**Clostridioides difficile fhs Formate--tetrahydrofolate ligase**

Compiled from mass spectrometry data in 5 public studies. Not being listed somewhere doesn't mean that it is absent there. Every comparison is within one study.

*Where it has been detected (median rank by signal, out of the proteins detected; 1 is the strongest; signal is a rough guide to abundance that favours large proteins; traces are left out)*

• cultured cells (Clostridioides difficile with Agathobacter rectalis)	no. 170 of 1700 (1 study)
• cultured cells	no. 180 of 1600 (3 studies, 130 to 350)
• spores	no. 270 of 1100 (1 study)

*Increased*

• spores of Clostridioides difficile 630 vs vegetative cells of Clostridioides difficile 630 grown in culture; spores vs vegetative cells: 8× (n=3)